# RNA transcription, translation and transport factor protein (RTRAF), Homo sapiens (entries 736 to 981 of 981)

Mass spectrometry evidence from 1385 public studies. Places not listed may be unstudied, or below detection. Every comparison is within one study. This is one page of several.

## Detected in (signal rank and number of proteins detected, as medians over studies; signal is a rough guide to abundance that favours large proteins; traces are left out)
SCC13 cells | #1600 of 4400 (1 study)
HPAF-II cells | #1300 of 2700 (3 studies, 450 to 1800)
cerebral cortex | #1800 of 5500 (5 studies, 1100 to 4600)
midbrain organoids | #1600 of 4400 (2 studies, 570 to 2700)
sperm | #1700 of 5000 (3 studies, 1400 to 3200)
temporal cortex | #1800 of 5300 (1 study)
blood neutrophils | #1600 of 4000 (7 studies, 930 to 2100)
lung alveoli | #1000 of 1700 (1 study)
PL45 cells | #1200 of 2500 (1 study)
type 1 skeletal muscle fibers | #1100 of 1900 (1 study)
trophectoderm stem cells | #1400 of 3000 (1 study)
bone marrow stromal cells | #1300 of 2800 (2 studies, 860 to 1800)
terminal ileum | #980 of 1500 (1 study)
RPTEC/TERT1 cells | #1500 of 3300 (2 studies, 1400 to 1500)
skull | #1800 of 5100 (1 study)
RD cells (Homo sapiens with Enterovirus A71) | #1300 of 2600 (1 study)
SUIT-2.028 cells | #1100 of 1700 (1 study)
myocardium | #1400 of 2800 (1 study)
proximal tubular epithelial cells | #2000 of 6400 (1 study)
iPSC-derived neural stem cells (Homo sapiens with Dengue virus) | #980 of 1500 (1 study)
iPSC-derived macrophages | #1900 of 5300 (3 studies, 1200 to 1900)
intervertebral disc (Homo sapiens with Mycobacterium tuberculosis) | #950 of 1400 (1 study)
substantia nigra | #1900 of 5200 (1 study)
iPSC-derived neural stem cells (Homo sapiens with Zika virus) | #990 of 1500 (1 study)
femoral artery | #1600 of 3600 (1 study)
OMM2.3 cells | #1500 of 3300 (1 study)
hepatocyte-like cells | #1500 of 3300 (1 study)
intrahepatic cholangiocarcinoma cell lines | #1400 of 2700 (1 study)
fibroblastic foci | #1200 of 2000 (2 studies, 760 to 1600)
92-1 cells | #1400 of 2900 (1 study)
iPSC-derived neural stem cells | #1000 of 1500 (1 study)
tear fluid | #1500 of 3100 (4 studies, 1000 to 2000)
semen | #1100 of 1800 (1 study)
alveolar type 2 epithelial cells | #1400 of 2600 (1 study)
placenta | #1100 of 1600 (3 studies, 380 to 1300)
metastatic pancreatic ductal adenocarcinoma tumor | #2300 of 7000 (1 study)
pelvis | #2000 of 5400 (1 study)
rectal cancer | #1700 of 4000 (1 study)
UMRC-2 cells | #1300 of 2400 (1 study)
amnion | #1300 of 2100 (1 study)
amygdala | #1100 of 1700 (1 study)
VM-Cub-1 cells | #1300 of 2400 (1 study)
glomerulus | #1200 of 1900 (3 studies, 890 to 2200)
liver metastasis | #2300 of 7000 (1 study)
platelets | #1700 of 3500 (4 studies, 1300 to 2100)
ascending colon | #1400 of 2300 (1 study)
Huh7 cells (Homo sapiens with Poliovirus) | #1200 of 1800 (1 study)
MUTZ-3 cells | #1800 of 4200 (1 study)
LS174T cells | #2000 of 4700 (2 studies, 920 to 3000)
LN-18 cells | #1400 of 2300 (1 study)
trigeminal ganglion | #1400 of 2300 (1 study)
left ventricle myocardium | #1500 of 2700 (3 studies, 420 to 1900)
vertebra bone marrow | #2200 of 5400 (1 study)
honeycomb cyst airway | #1800 of 3500 (1 study)
olfactory mucosa | #1700 of 3300 (1 study)
macrophages | #1900 of 3900 (1 study)
pelvis bone marrow | #2300 of 5500 (1 study)
skin tumor | #2500 of 6500 (1 study)
metastatic tumor | #1400 of 2100 (1 study)
iPSC-derived endothelial cells | #2500 of 6700 (1 study)
placenta barrier model | #2600 of 7000 (1 study)
Hs 578T cells | #2300 of 5600 (2 studies, 890 to 3800)
appendix | #1400 of 2000 (1 study)
H1688 cells | #1400 of 2200 (1 study)
gingival crevicular fluid (Homo sapiens with microbial community) | #1600 of 2500 (1 study)
BT12 cells | #1600 of 2400 (1 study)
Capan-2 cells | #1600 of 2400 (3 studies, 1100 to 2300)
left atrial appendage | #1500 of 2200 (1 study)
CD8+ T cell clones | #1700 of 2800 (1 study)
intracellular in epithelial cells (Pseudomonas aeruginosa with Homo sapiens) | #2100 of 4200 (1 study)
Flp-In T-REx 293 cells | #3100 of 8300 (1 study)
Ishikawa cells | #2500 of 5400 (2 studies, 2200 to 2800)
VL-17A cells | #2700 of 6100 (1 study)
intermediate monocytes | #2400 of 4100 (1 study)
low-grade serous ovarian cancer cells | #2200 of 3400 (1 study)
temporal lobe | #2300 of 3800 (1 study)
oral squamous cell carcinoma | #2600 of 4600 (1 study)
occipital artery | #2600 of 4200 (1 study)
temporal artery | #2600 of 4200 (1 study)
brainstem | #2700 of 4000 (1 study)
kidney tubules | #3400 of 5000 (1 study)
hippocampal graft (Homo sapiens with Mus musculus) | #5300 of 7600 (1 study)

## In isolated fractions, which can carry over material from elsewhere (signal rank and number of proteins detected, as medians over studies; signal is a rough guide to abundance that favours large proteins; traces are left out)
hippocampus, RIPA buffer extract | #190 of 4200 (1 study)
HEK293 cells, Sarkosyl-soluble fraction | #190 of 3300 (1 study)
naive pluripotent stem cells, chromatin | #300 of 5600 (1 study)
fibroblasts, organelles | #440 of 6700 (1 study)
fibroblasts, organelles (Homo sapiens with Murine respirovirus) | #450 of 6700 (1 study)
IMR-90 cells, insoluble fraction | #470 of 7300 (1 study)
fibroblasts, nucleus | #470 of 6600 (1 study)
HEK293 cells, nucleoplasm | #370 of 4000 (1 study)
RPE1 cells, chromatin | #400 of 4600 (1 study)
iPSC-derived cardiac fibroblast matrix, decellularized extracellular matrix | #450 of 5700 (1 study)
fibroblasts, nucleus (Homo sapiens with Murine respirovirus) | #480 of 6600 (1 study)
MDA-MB-231 cells, nucleus | #440 of 4600 (1 study)
retina, RIPA buffer extract | #440 of 4600 (1 study)
HEK293 cells, exported nanoparticle-condensate complexes | #340 of 2500 (1 study)
NGP cells, plasma membrane | #520 of 5500 (1 study)
MDA-MB-231 cells, culture medium | #400 of 3000 (1 study)
MOLM-13 cells, mitochondria | #350 of 2100 (1 study)
U2OS cells, nucleus | #370 of 2300 (2 studies, 330 to 420)
hippocampus, lysis buffer extract | #520 of 4300 (1 study)
retina, lysis buffer extract | #520 of 4400 (1 study)
HEK293 cells, soluble fraction | #520 of 4300 (1 study)
HEK293T cells, extracellular vesicles | #540 of 4200 (1 study)
MIA PaCa-2 cells, membranes | #410 of 2300 (1 study)
KE-37 cells, centrosomes | #470 of 3000 (1 study)
Huh7 cells, culture medium | #320 of 1400 (1 study)
fetal cortex cerebroids, cellular CHAPS-soluble fraction | #450 of 2700 (1 study)
LN-308 cells, culture medium | #280 of 1100 (1 study)
U2OS cells, microtubule-enriched residue | #520 of 2800 (1 study)
iPSC-derived astrocytes, culture medium | #560 of 3100 (1 study)
A549 cells, nucleus | #390 of 1500 (1 study)
KBM-7 cells, chromatin | #570 of 3200 (1 study)
HL-60 cells, nucleus | #370 of 1300 (1 study)
PANC-1 cells, culture medium | #550 of 2800 (1 study)
appendix, lysosome-enriched fraction | #480 of 2100 (1 study)
fetal cortex cerebroids, soluble ECM fraction | #550 of 2800 (1 study)
IMR-90 cells, soluble fraction | #880 of 7100 (1 study)
K562 cells, lysosomal insoluble fraction | #640 of 3600 (1 study)
MDA-MB-231 cells, sheddome supernatant | #480 of 2100 (1 study)
SU-DHL-5 cells, chromatin | #630 of 3400 (1 study)
HEK293F cells, sucrose cushion pellet | #490 of 2000 (1 study)
C-33 A cells, cytoplasm | #520 of 2300 (1 study)
K562 cells, NP-40-soluble fraction | #800 of 5400 (1 study)
engineered vascular tissue, ECM-enriched extract (guanidine) | #1000 of 7800 (1 study)
HCT116 cells, nucleus | #640 of 3100 (4 studies, 390 to 940)
BLaER1 cells, chromatin | #800 of 4800 (1 study)
pancreatic cancer cell lines, nucleus | #620 of 2800 (1 study)
pancreatic cancer cell lines, culture medium | #760 of 4100 (1 study)
engineered vascular tissue, soluble extract | #1100 of 8100 (1 study)
spinal cord, synaptoneurosomes | #900 of 5500 (1 study)
pancreatic ductal adenocarcinoma cells, secretome | #680 of 3100 (1 study)
lung cancer cell lines, culture medium | #820 of 4100 (1 study)
NB-EBC1 cells, plasma membrane | #900 of 5000 (1 study)
KG-1a cells, SMA-resistant membranes | #660 of 2700 (1 study)
HEK293 cells, chromatin | #860 of 4500 (1 study)
HCT116 cells, membranes | #790 of 3800 (1 study)
MDA-MB-231 cells, cytosol | #840 of 4200 (1 study)
HAP1 cells, nucleus | #640 of 2400 (1 study)
U2OS cells, mitochondrial membranes | #790 of 3600 (1 study)
HNSCC cell lines, culture medium | #720 of 3000 (1 study)
HEK293T cells, FUS droplets | #640 of 2400 (1 study)
AC16 cells, extracellular vesicles | #590 of 2000 (1 study)
MEG-01 cells, secretome | #640 of 2300 (1 study)
PC-3 cells, membranes | #910 of 4600 (1 study)
K562 cells, lysosomes | #830 of 3700 (1 study)
Jurkat cells, extracellular vesicles | #930 of 4600 (1 study)
MDS-L cells, nucleus | #680 of 2400 (1 study)
virions (Human betaherpesvirus 5 with Homo sapiens) | #730 of 2800 (1 study)
colorectal cancer cell lines, culture medium | #890 of 4100 (1 study)
HEK293 cells, cytosol | #840 of 3500 (1 study)
HEK293F cells, nucleus | #1000 of 5100 (1 study)
16HBE14o- cells, microvesicles | #880 of 3800 (1 study)
foreskin fibroblasts, cytoplasm | #1100 of 5900 (1 study)
cancer-associated fibroblasts, culture medium | #920 of 4100 (1 study)
cerebral cortex, microvessels | #1100 of 6100 (1 study)
iPSC-derived cortical neurons, insoluble fraction | #840 of 3200 (1 study)
NCCIT cells, membranes | #870 of 3400 (1 study)
MIA PaCa-2 cells, culture medium | #760 of 2600 (2 studies, 750 to 780)
iPSC-derived astrocytes, extracellular vesicles (Homo sapiens with JC polyomavirus) | #940 of 3600 (1 study)
HCT116 cells, cytoplasm | #900 of 3200 (1 study)
virions (Zaire ebolavirus with Homo sapiens) | #920 of 3300 (1 study)
neuroblastoma xenograft, plasma membrane | #1100 of 4400 (1 study)
iPSC-derived astrocytes, extracellular vesicles | #970 of 3600 (1 study)
U2OS cells, mitochondria-enriched membranes | #1000 of 3900 (1 study)
SK-N-BE(2)-C cells, plasma membrane | #1200 of 4900 (1 study)
LS1034 cells, culture medium | #1300 of 5700 (1 study)
liver, microsomes | #1100 of 3800 (1 study)
vascular smooth muscle cells, extracellular vesicles | #1100 of 3900 (1 study)
cerebral cortex, synaptoneurosomes | #1400 of 5400 (1 study)
angular gyrus, sarkosyl-insoluble fraction | #1700 of 7500 (1 study)
HEK293 cells, mitochondria | #1600 of 6900 (3 studies, 710 to 1900)
LAPC-4 cells, extracellular vesicles | #1500 of 5600 (1 study)
glioblastoma cells, mitochondria-associated membranes | #1900 of 7500 (1 study)
HEK293F cells, cytoplasm | #1700 of 5700 (1 study)
metastatic melanoma tissue, extracellular vesicles | #1800 of 6000 (1 study)

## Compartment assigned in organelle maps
nucleus | U2OS cells, NCI-H1975 cells, NCI-H2009 cells, MRC-5 cells, THP-1 cells

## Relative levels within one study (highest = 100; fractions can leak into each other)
induced pluripotent stem cells 100, RKO cells 95, HT-29 cells 51
Caki-2 cells 100, Caki-1 cells 60, ACHN cells 57, ECRF24 cells 52, down to A-498 cells 44
SD-1 cells 100, KG-1 cells 93, RS4;11 cells 84, ME-1 cells 84, down to SKM-1 cells 40
RPMI-7951 cells 100, G-361 cells 84, SK-MEL-1 cells 83, A375 cells 78, down to SH-4 cells 38
U2OS cells 100, HEK293T cells 83, RPE1 cells 67, HCT116 cells 57
NCI-H2030 cells 100, SK-MEL-147 cells 85, Jurkat cells 84, LPS141 cells 83, down to K562 cells 48
MIA PaCa-2 cells 100, HPAC cells 91, PANC-1 cells 82, SW1990 cells 66, down to Panc 10.05 cells 48
PANC-1 cells 100, PANC-1 and stellate cell co-culture 96
fractions of neural stem cells: nucleus 100, whole 55, cytosol 49
fractions of HEK293T cells: REEP5-positive ER membrane vesicles 100, whole 55, microsomes 54

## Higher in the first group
human A375 melanoma cells | vemurafenib (24 h) vs untreated | 1.6× (n=3)
primary human brain astrocytes cultured from healthy cortical tissue | SARS-CoV-2 infection vs mock | 1.3× (n=3)
human HEK293T cells | MG132 vs DMSO in cysteine-free medium | 1.7× (n=4)
immature hepatocytes (day 16 of differentiation) derived from human embryonic stem cells | HNF4A DNA-binding domain deletion vs wild type, at day 16 | 1.9× (n=4)
human HT-29 colorectal adenocarcinoma cells | 25 µM mitragynine (24 h) vs DMSO vehicle | 1.5× (n=5)
proliferative early-passage human IMR90 lung fibroblasts | Inflachromene (5 days) vs untreated | 1.6× (n=3)
H9 human embryonic stem cells differentiating into induced neurons by NGN2 induction | day 4 vs day 0 of neuronal differentiation | 1.4× (n=2)
H9 human embryonic stem cells differentiating into induced neurons by NGN2 induction | day 6 vs day 0 of neuronal differentiation | 1.4× (n=2)
H9 human embryonic stem cells differentiating into induced neurons by NGN2 induction | day 12 vs day 0 of neuronal differentiation | 1.3× (n=2)
human induced pluripotent stem cells 201B7 vs human dermal fibroblasts HDF1388 in culture | iPSC 201B7 vs parental dermal fibroblasts | 1.6× (n=3)
human iPSC-derived (KOLF2.1J) neurons differentiated for 21 days | HSV-1 (MOI 1, 5 days) vs mock infection | 1.6× (n=3)
human PaTu-8902 pancreatic cancer cells | 5 uM brequinar (7 days) vs DMSO | 1.7× (n=3)
in vitro differentiated human SGBS adipocytes | 10 µM TBBPS vs DMSO (8 days) | 1.7× (n=4)
formalin-fixed paraffin-embedded soft tissue sarcoma tumours from patients | synovial sarcoma vs undifferentiated pleomorphic sarcoma | 1.6× (n=8)
culture supernatant of human THP-1 cells | TNF plus cycloheximide (24 h) vs before treatment | 4.9× (n=4)
chromatin fraction of human U2OS cells | H2O2 (20 min) vs untreated | 1.6× (n=4)
chromatin fraction of human U2OS cells | H2O2 (60 min) vs untreated | 2.1× (n=4)
culture supernatant of human U937 cells | TNF plus Smac mimetic plus IDN-6556 (3 h) vs untreated | 2.9× (n=4)
culture supernatant of human U937 cells | TNF plus Smac mimetic plus IDN-6556 (7 h) vs untreated | 1.9× (n=4)

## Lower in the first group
human A375 melanoma cells | riboflavin-deficient vs 1 µM riboflavin medium, 144 h | 1.5× (n=5)
human A549 lung adenocarcinoma cells pre-treated with interferon alpha | RTCB knockout vs non-targeting control, both pre-treated with interferon alpha | 4.4× (n=4)
human acute myeloid leukaemia cells | TGS1 knockdown vs control shRNA | 1.6× (n=3)
brain tissue from human donors | c9+FTLD-TDP vs healthy control | 1.7× (n=10)
10-week cortical organoids differentiated from human induced pluripotent stem cells vs human induced pluripotent stem cells (UCLiOO017-A-1 line) | cortical organoids (BrainPhys medium) vs undifferentiated iPSCs | 2.5× (n=3)
human hematopoietic stem cells cultured ex vivo | day 11 vs day 7 of culture | 2.3× (n=4)
human induced pluripotent stem cells undergoing hepatogenic differentiation | day 12 of HC3X differentiation vs day 0 undifferentiated | 1.6× (n=4)
human induced pluripotent stem cells undergoing hepatogenic differentiation | day 20 of HC3X differentiation vs day 0 undifferentiated | 1.8× (n=4)
human IMR-32 neuroblastoma cells stably transduced with shRNA lentivirus | PHLDA1 silencing vs control shRNA | 1.6× (n=5)
human hiPSC-derived Ngn2-induced neurons vs human hiPSCs | Ngn2-induced neurons (18 days) vs hiPSCs | 2× (n=2)
day-12 induced neurons derived from human H9 embryonic stem cells | ATG12 knockout vs wild type | 1.3× (n=3)
human iPSC-derived NGN2-induced glial-free excitatory neurons (igNeurons) differentiated from iPSCs | day 40 neurons vs undifferentiated iPSCs | 1.8× (n=3)
human iPSC-derived cardiomyocytes | day 60 vs day 5 of maturation, cTnC D65A mutant | 1.7× (n=3)
human KOLF2.1J iPSCs differentiated into neurons in culture | day 21 of neuronal differentiation vs undifferentiated iPSCs | 1.7× (n=5)
human KOLF2.1J iPSCs differentiated into neurons in culture | day 28 of neuronal differentiation vs undifferentiated iPSCs | 2.1× (n=5)
human Ff-I01 iPSCs differentiated into hepatocyte-like cells in 2D culture | day 4 of differentiation vs day 0 iPSCs | 1.3× (n=2)
human Ff-I01 iPSCs differentiated into hepatocyte-like cells in 2D culture | day 7 of differentiation vs day 0 iPSCs | 1.3× (n=3)
human Ff-I01 iPSCs differentiated into hepatocyte-like cells in 2D culture | day 11 of differentiation vs day 0 iPSCs | 1.4× (n=3)
human Ff-I01 iPSCs differentiated into hepatocyte-like cells in 2D culture | day 13 of differentiation vs day 0 iPSCs | 1.8× (n=3); this study has 2 more such comparisons
surgically resected lung tissue from lung adenocarcinoma patients | lung adenocarcinoma vs matched adjacent normal lung | 1.6× (n=22)
human MDA-MB-231 breast cancer cells | NEDD4 siRNA knockdown vs control siRNA | 1.4× (n=3)
prostate tissue from men after radical prostatectomy | prostate cancer (all five grades pooled) vs benign prostatic hyperplasia | 2.1× (n=5)

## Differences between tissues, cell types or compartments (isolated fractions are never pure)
Homo sapiens | CD8+ T cells vs B cells | 1.6× lower (n=4)
cortical brain tissue of healthy adult humans | isolated cerebral vessels vs bulk cortical tissue | 5.4× higher (n=4)
Homo sapiens cultured cells | nucleus vs cytoplasm in mock-infected cells | 2.4× higher (n=4)
conditioned medium of human DiFi colorectal cancer cells | exomeres vs extracellular vesicle pellet, 3D culture | quantified only in EV pellet 3D (n=3)
conditioned medium of human DiFi colorectal cancer cells | supermeres vs extracellular vesicle pellet, 3D culture | quantified only in EV pellet 3D (n=3)
Homo sapiens foreskin fibroblasts | nuclear vs cytoplasmic fraction, mock-infected | 2.2× lower (n=3)
Homo sapiens hCMEC/D3 cells | plasma membrane vs crude membrane in hCMEC/D3 cells | 1.6× lower (n=3)
Homo sapiens HEK293F cells | nuclear fraction vs cytoplasmic fraction | 2.1× higher (n=4)
Homo sapiens | HT-29 cells vs iPSCs | 1.9× lower (n=3)
Homo sapiens | Huh-7 Lunet hepatoma cells vs HEK293 cells | 1.9× lower (n=4)
Homo sapiens | KURAMOCHI vs NIHOVCAR3 cells | 1.5× lower (n=6)
Homo sapiens | low-density vs normal-density neutrophils, both from G-CSF-treated donors | 2.3× higher (n=6)
Homo sapiens | monocytes vs CD8+ T cells | 1.9× lower (n=4)
human neural stem cells | nucleus vs whole cell input | 1.7× higher (n=4)
human neural stem cells | nucleus vs cytosol | 1.9× higher (n=4)
Homo sapiens | SCC-25 cells vs HSC-6 cells | 2.2× higher (n=3)
human SW480 colorectal cancer cells | small extracellular vesicles vs cell lysate | 2.6× lower (n=3)

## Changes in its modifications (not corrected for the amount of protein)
K154 ubiquitylation (GlyGly on lysine) (Q9Y224): left atrial appendage tissue of patients undergoing cardiac valve surgery | atrial fibrillation vs sinus rhythm | 1.5× higher (n=3)